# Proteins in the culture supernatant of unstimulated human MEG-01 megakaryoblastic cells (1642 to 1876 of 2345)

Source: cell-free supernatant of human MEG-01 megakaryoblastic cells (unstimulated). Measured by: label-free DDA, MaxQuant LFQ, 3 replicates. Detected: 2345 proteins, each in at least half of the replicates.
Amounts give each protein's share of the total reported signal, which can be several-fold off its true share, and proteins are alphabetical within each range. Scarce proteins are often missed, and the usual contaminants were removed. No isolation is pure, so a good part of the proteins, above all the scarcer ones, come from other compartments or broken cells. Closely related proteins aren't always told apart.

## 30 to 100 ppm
- ADD2 Beta-adducin
- ADNP Activity-dependent neuroprotector homeobox protein
- AFDN Afadin
- ARFGEF1 Brefeldin A-inhibited guanine nucleotide-exchange protein 1
- ARHGAP17 Rho GTPase-activating protein 17
- ATL3 Atlastin-3
- ATP6V1G1 V-type proton ATPase subunit G 1
- BRD4 Bromodomain-containing protein 4
- C11orf68 UPF0696 protein C11orf68
- CDC73 Parafibromin
- CHLSN Protein cholesin
- COLGALT1 Procollagen galactosyltransferase 1
- CPSF3 Cleavage and polyadenylation specificity factor subunit 3
- DDX20 Probable ATP-dependent RNA helicase DDX20
- DHFR Dihydrofolate reductase
- DOHH Deoxyhypusine hydroxylase
- DPF2 Zinc finger protein ubi-d4
- DYNLRB1/DYNLRB2 Dynein light chain roadblock-type 1
- ECI1 Enoyl-CoA delta isomerase 1, mitochondrial
- EIF1AD Probable RNA-binding protein EIF1AD
- EIF2B5 Translation initiation factor eIF2B subunit epsilon
- EML2 Echinoderm microtubule-associated protein-like 2
- EXOSC9 Exosome complex component RRP45
- FLOT1 Flotillin-1
- FUCA2 Plasma alpha-L-fucosidase
- GABPA GA-binding protein alpha chain
- GALK1 Galactokinase
- GEMIN4 Gem-associated protein 4
- GIGYF2 GRB10-interacting GYF protein 2
- GLMN Glomulin
- GMPPB Mannose-1-phosphate guanylyltransferase catalytic subunit beta
- GNL3 Guanine nucleotide-binding protein-like 3
- GPX4 Phospholipid hydroperoxide glutathione peroxidase GPX4
- GSK3A Glycogen synthase kinase-3 alpha
- GTF2F1 General transcription factor IIF subunit 1
- HP1BP3 Heterochromatin protein 1-binding protein 3
- HSPA13 Heat shock 70 kDa protein 13
- HSPA2 Heat shock-related 70 kDa protein 2
- IQGAP2 Ras GTPase-activating-like protein IQGAP2
- IREB2 Iron-responsive element-binding protein 2
- LRP1 Prolow-density lipoprotein receptor-related protein 1
- MAPKAPK3 MAP kinase-activated protein kinase 3
- METTL1 tRNA (guanine-N(7)-)-methyltransferase
- MINPP1 Multiple inositol polyphosphate phosphatase 1
- NCAPD2 Condensin complex subunit 1
- NDUFAB1 Acyl carrier protein, mitochondrial
- NELL2 Protein kinase C-binding protein NELL2
- NXF1 Nuclear RNA export factor 1
- OAT Ornithine aminotransferase, mitochondrial
- OGT UDP-N-acetylglucosamine--peptide N-acetylglucosaminyltransferase 110 kDa subunit
- PDCD6 Programmed cell death protein 6
- PDS5A Sister chromatid cohesion protein PDS5 homolog A
- PEA15 Astrocytic phosphoprotein PEA-15
- PMPCA Mitochondrial-processing peptidase subunit alpha
- PPCS Phosphopantothenate--cysteine ligase
- PPIL3 Peptidyl-prolyl cis-trans isomerase-like 3
- PPP6R3 Serine/threonine-protein phosphatase 6 regulatory subunit 3
- PRKAR2B cAMP-dependent protein kinase type II-beta regulatory subunit
- PTRHD1 Putative peptidyl-tRNA hydrolase PTRHD1
- PVR Poliovirus receptor
- QSOX1 Sulfhydryl oxidase 1
- RAB1A Ras-related protein Rab-1A
- RAB6B Ras-related protein Rab-6B
- RANBP9 Ran-binding protein 9
- RAP2B Ras-related protein Rap-2b
- RBM26 RNA-binding protein 26
- RELA Transcription factor p65
- RNF20 E3 ubiquitin-protein ligase BRE1A
- RNPS1 RNA-binding protein with serine-rich domain 1
- RRP1 Ribosomal RNA processing protein 1 homolog A
- SAFB2 Scaffold attachment factor B2
- SDCBP Syntenin-1
- SH3GL1 Endophilin-A2
- SNCA Alpha-synuclein
- STRN3 Striatin-3
- TFPI Tissue factor pathway inhibitor
- TK1 Thymidine kinase, cytosolic
- TNKS1BP1 182 kDa tankyrase-1-binding protein
- TP53BP1 TP53-binding protein 1
- TP53RK EKC/KEOPS complex subunit TP53RK
- TRMT61A tRNA (adenine(58)-N(1))-methyltransferase catalytic subunit TRMT61A
- TRNT1 CCA tRNA nucleotidyltransferase 1, mitochondrial
- TTC1 Tetratricopeptide repeat protein 1
- UBR7 Putative E3 ubiquitin-protein ligase UBR7
- UBTF Nucleolar transcription factor 1
- UBXN7 UBX domain-containing protein 7
- VPS28 Vacuolar protein sorting-associated protein 28 homolog
- WDR26 WD repeat-containing protein 26
- WDR3 WD repeat-containing protein 3

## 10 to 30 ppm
- ABCF2 ATP-binding cassette sub-family F member 2
- ACYP1 Acylphosphatase-1
- AKAP8L A-kinase anchor protein 8-like
- AP3B1 AP-3 complex subunit beta-1
- APOBEC3C DNA dC->dU-editing enzyme APOBEC-3C
- ARF6 ADP-ribosylation factor 6
- ARHGEF6 Rho guanine nucleotide exchange factor 6
- ARMC8 Armadillo repeat-containing protein 8
- ATP1B3 Sodium/potassium-transporting ATPase subunit beta-3
- ATP2A2 Sarcoplasmic/endoplasmic reticulum calcium ATPase 2
- ATP5PB ATP synthase peripheral stalk subunit b, mitochondrial
- ATP6V1H V-type proton ATPase subunit H
- BABAM1 BRISC and BRCA1-A complex member 1
- BCR Breakpoint cluster region protein
- BST2 Bone marrow stromal antigen 2
- C8orf33 UPF0488 protein C8orf33
- CA8 Carbonic anhydrase-related protein
- CCDC86 Coiled-coil domain-containing protein 86
- CD59 CD59 glycoprotein
- CDC42BPB Serine/threonine-protein kinase MRCK beta
- CDH6 Cadherin-6
- CDK5RAP3 CDK5 regulatory subunit-associated protein 3
- CELF1 CUGBP Elav-like family member 1
- CFAP20 Cilia- and flagella-associated protein 20
- CHCHD4 Mitochondrial intermembrane space import and assembly protein 40
- CNPY2 Canopy FGF signaling regulator 2
- COPS7B COP9 signalosome complex subunit 7b
- COPZ1 Coatomer subunit zeta-1
- COX4I1 Cytochrome c oxidase subunit 4 isoform 1, mitochondrial
- CTNNA1 Catenin alpha-1
- DDX24 ATP-dependent RNA helicase DDX24
- DECR1 2,4-dienoyl-CoA reductase [(3E)-enoyl-CoA-producing], mitochondrial
- DOK3 Docking protein 3
- DRG2 Developmentally-regulated GTP-binding protein 2
- DTD1 D-aminoacyl-tRNA deacylase 1
- DUSP3 Dual specificity protein phosphatase 3
- EIF2AK2 Interferon-induced, double-stranded RNA-activated protein kinase
- EMG1 Ribosomal RNA small subunit methyltransferase NEP1
- EMILIN1 EMILIN-1
- ERBIN Erbin
- EXOSC4 Exosome complex component RRP41
- EXOSC6 Exosome complex component MTR3
- FAM120A Constitutive coactivator of PPAR-gamma-like protein 1
- GALE UDP-glucose 4-epimerase
- GNA13 Guanine nucleotide-binding protein subunit alpha-13
- GON7 EKC/KEOPS complex subunit GON7
- GRK2 Beta-adrenergic receptor kinase 1
- GSN Gelsolin
- GTF2A2 Transcription initiation factor IIA subunit 2
- GTF3C4 General transcription factor 3C polypeptide 4
- HECTD1 E3 ubiquitin-protein ligase HECTD1
- HPCAL1/HPCA Hippocalcin-like protein 1
- HSPB1 Heat shock protein beta-1
- IGBP1 Immunoglobulin-binding protein 1
- IK Protein Red
- IRGQ Immunity-related GTPase family Q protein
- KIF2A Kinesin-like protein KIF2A
- LAMP2 Lysosome-associated membrane glycoprotein 2
- LANCL2 LanC-like protein 2
- LARP7 La-related protein 7
- LIMD2 LIM domain-containing protein 2
- LIN7C/LIN7A Protein lin-7 homolog C
- LSM1 U6 snRNA-associated Sm-like protein LSm1
- LSM3 U6 snRNA-associated Sm-like protein LSm3
- MAGEC2 Melanoma-associated antigen C2
- MAPKAPK2 MAP kinase-activated protein kinase 2
- MEMO1 Protein MEMO1
- MORC3 MORC family CW-type zinc finger protein 3
- MRC2 C-type mannose receptor 2
- MTURN Maturin
- NAA25 N-alpha-acetyltransferase 25, NatB auxiliary subunit
- NAPG Gamma-soluble NSF attachment protein
- NAT10 RNA cytidine acetyltransferase
- NCAPG Condensin complex subunit 3
- NCKAP1 Nck-associated protein 1
- NDRG1 Protein NDRG1
- NEK9 Serine/threonine-protein kinase Nek9
- NELFB Negative elongation factor B
- NEMF Ribosome quality control complex subunit NEMF
- NFKB1 Nuclear factor NF-kappa-B p105 subunit
- NIFK MKI67 FHA domain-interacting nucleolar phosphoprotein
- NRAS/HRAS GTPase NRas
- NRBP1 Nuclear receptor-binding protein
- NT5C 5'(3')-deoxyribonucleotidase, cytosolic type
- NUFIP2 FMR1-interacting protein NUFIP2
- OGA Protein O-GlcNAcase
- OGFOD1 Prolyl 3-hydroxylase OGFOD1
- OPA1 Dynamin-like GTPase OPA1, mitochondrial
- PAK1IP1 p21-activated protein kinase-interacting protein 1
- PDHB Pyruvate dehydrogenase E1 component subunit beta, mitochondrial
- PDLIM7 PDZ and LIM domain protein 7
- PFKM ATP-dependent 6-phosphofructokinase, muscle type
- PGGT1B Geranylgeranyl transferase type-1 subunit beta
- PLEK Pleckstrin
- PLS1 Plastin-1
- PPIL4 Peptidyl-prolyl cis-trans isomerase-like 4
- PPP1R2/PPP1R2B Protein phosphatase inhibitor 2
- PPP2CB Serine/threonine-protein phosphatase 2A catalytic subunit beta isoform
- PRMT3 Protein arginine N-methyltransferase 3
- PRRC2A Protein PRRC2A
- PSTPIP2 Proline-serine-threonine phosphatase-interacting protein 2
- PURA Transcriptional activator protein Pur-alpha
- QRICH1 Transcriptional regulator QRICH1
- QTRT1 Queuine tRNA-ribosyltransferase catalytic subunit 1
- RAB11FIP1 Rab11 family-interacting protein 1
- RABGGTB Geranylgeranyl transferase type-2 subunit beta
- RALA Ras-related protein Ral-A
- RBM28 RNA-binding protein 28
- RBX1 E3 ubiquitin-protein ligase RBX1
- RCOR1 REST corepressor 1
- RCSD1 CapZ-interacting protein
- RNASET2 Ribonuclease T2
- RPAP3 RNA polymerase II-associated protein 3
- RPE Ribulose-phosphate 3-epimerase
- RPUSD2 Pseudouridylate synthase RPUSD2
- RRP1B Ribosomal RNA processing protein 1 homolog B
- RTF2 Replication termination factor 2
- SEC23IP SEC23-interacting protein
- SEC24C Protein transport protein Sec24C
- SERF2 Small EDRK-rich factor 2
- SLC2A1 Solute carrier family 2, facilitated glucose transporter member 1
- SMCHD1 Structural maintenance of chromosomes flexible hinge domain-containing protein 1
- SNW1 SNW domain-containing protein 1
- SOSTDC1 Sclerostin domain-containing protein 1
- SRGN Serglycin
- SRP19 Signal recognition particle 19 kDa protein
- SRP54 Signal recognition particle subunit SRP54
- STAU1 Double-stranded RNA-binding protein Staufen homolog 1
- STXBP3 Syntaxin-binding protein 3
- SUPT6H Transcription elongation factor SPT6
- TANC1 Protein TANC1
- TKFC Triokinase/FMN cyclase
- TMX1 Thioredoxin-related transmembrane protein 1
- TRIM33 E3 ubiquitin-protein ligase TRIM33
- TSC22D4 TSC22 domain family protein 4
- TSG101 Tumor susceptibility gene 101 protein
- TSR1 Pre-rRNA-processing protein TSR1 homolog
- TUBB6 Tubulin beta-6 chain
- UBE2G1 Ubiquitin-conjugating enzyme E2 G1
- UQCRC2 Cytochrome b-c1 complex subunit 2, mitochondrial
- VAMP7 Vesicle-associated membrane protein 7
- VDAC3 Non-selective voltage-gated ion channel VDAC3
- WDR43 WD repeat-containing protein 43
- WIPF1 WAS/WASL-interacting protein family member 1
- ZC3HAV1L Zinc finger CCCH-type antiviral protein 1-like
- ZNF326 DBIRD complex subunit ZNF326